Drosophila melanogaster Coq7, 5-demethoxyubiquinone hydroxylase, mitochondrial [Q9W3W4]

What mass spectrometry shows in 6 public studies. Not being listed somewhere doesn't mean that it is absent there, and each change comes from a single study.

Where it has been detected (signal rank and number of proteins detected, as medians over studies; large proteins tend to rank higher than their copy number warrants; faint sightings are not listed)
• flight muscle: no. 1300 of 2200 (1 study)
• S2R+ cells: no. 2000 of 4200 (1 study)
• larva: no. 2500 of 5100 (2 studies, 2400 to 2600)
• prepupa: no. 3300 of 6900 (1 study)
• testis: no. 3500 of 5700 (1 study)

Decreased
• indirect flight muscles of adult Drosophila melanogaster; salm knockdown vs wild type: 2.8x (n=2)

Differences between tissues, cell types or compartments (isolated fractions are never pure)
• Drosophila melanogaster; jump muscle vs flight muscle: 5.3x lower (n=2)